== Bos taurus Tripeptidyl-peptidase 1 (TPP1) [Q0V8B6] ==

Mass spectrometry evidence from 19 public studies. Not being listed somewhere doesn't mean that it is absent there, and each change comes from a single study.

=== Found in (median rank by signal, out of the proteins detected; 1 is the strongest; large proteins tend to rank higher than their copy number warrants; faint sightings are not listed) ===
* anterior pituitary	#240 of 3800 (1 study)
* testis	#300 of 4400 (1 study)
* liver	#130 of 720 (1 study)
* cottage cheese (microbial community with Bos taurus)	#270 of 700 (1 study)
* rumen wall	#250 of 560 (1 study)
* milk	#230 of 400 (1 study)
* embryo	#510 of 1700 (1 study)
* kidney	#910 of 5200 (1 study)
* Brie cheese (microbial community with Bos taurus)	#550 of 1400 (1 study)
* yogurt (microbial community with Bos taurus)	#370 of 580 (1 study)
* granulosa cells	#1000 of 4100 (1 study)
* myoblasts	#1200 of 4800 (1 study)
* endometrial epithelial cells	#730 of 1700 (1 study)
* submandibular gland	#1100 of 3100 (1 study)
* vitreous humor	#750 of 1200 (1 study)
* corpus luteum	#910 of 1700 (1 study)
* cumulus cells	#1100 of 2100 (1 study)
* MDBK cells (Bos taurus with Caprine alphaherpesvirus 1)	#1900 of 3100 (1 study)
* MDBK cells	#1900 of 3100 (1 study)
* arcuate nucleus	#2600 of 4300 (1 study)

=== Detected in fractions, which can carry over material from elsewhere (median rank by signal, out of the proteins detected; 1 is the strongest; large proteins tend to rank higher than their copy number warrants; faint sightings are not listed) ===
* seminal plasma, extracellular vesicles	#240 of 1800 (1 study)
* endometrium, decellularized extracellular matrix	#360 of 1900 (1 study)
* ovarian medulla, decellularized extracellular matrix	#570 of 2200 (1 study)
* rod outer segments, membranes	#730 of 2900 (1 study)

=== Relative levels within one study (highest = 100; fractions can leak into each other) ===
* endometrium decellularized extracellular matrix 100, ovarian medulla decellularized extracellular matrix 55, oviduct decellularized extracellular matrix 34, ovarian cortex decellularized extracellular matrix 22

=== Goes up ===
* corpus luteum of German Fleckvieh dairy cows | estrous cycle day 8-12 vs day 5-7 | 2.1x (n=8)
* corpus luteum of German Fleckvieh dairy cows | estrous cycle day >18 vs day 13-17 (regression) | 4.8x (n=8)
* small extracellular vesicles isolated by ultracentrifugation from foetal bovine serum | heat inactivation after EV depletion vs no heat inactivation | 2.3x (n=3)

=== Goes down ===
* anterior pituitary gland of 21-week-old Angus heifer calves | high plane of nutrition vs moderate plane of nutrition | 1.5x (n=12)

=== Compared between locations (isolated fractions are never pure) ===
* Bos taurus decellularized extracellular matrix | endometrium vs oviduct | 2.7x higher (n=10)
* Bos taurus decellularized extracellular matrix | ovarian cortex vs ovarian medulla | 2.3x lower (n=10)